## CDK1 – Cyclin-dependent kinase 1, Bos taurus

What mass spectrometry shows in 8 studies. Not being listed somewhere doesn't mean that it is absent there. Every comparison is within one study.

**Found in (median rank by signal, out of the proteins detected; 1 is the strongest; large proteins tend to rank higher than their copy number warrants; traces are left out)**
MDBK cells — rank 460 of 3100 (1 study)
MDBK cells (Bos taurus with Caprine alphaherpesvirus 1) — rank 490 of 3100 (1 study)
myoblasts — rank 870 of 4800 (1 study)
embryo — rank 530 of 1700 (1 study)
soft palate epithelial cells (Bos taurus with Foot-and-mouth disease virus) — rank 670 of 2400 (1 study)
4-6 cell embryo — rank 600 of 1600 (1 study)
blastocyst — rank 840 of 2200 (2 studies, 830 to 840)
8-12 cell embryo — rank 940 of 1600 (1 study)
cumulus cells — rank 1300 of 2100 (1 study)

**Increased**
pokeweed mitogen (48 h) vs unstimulated, in BNP immune deviant cows — peripheral blood lymphocytes of cows whose calves had bovine neonatal pancytopenia (immune deviant phenotype) — 3.3× (n=2)

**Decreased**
conventional differentiation medium vs undifferentiated myoblasts in myoblast medium — primary bovine myoblast lines derived from skeletal muscle and expanded in culture — 3.6× (n=2)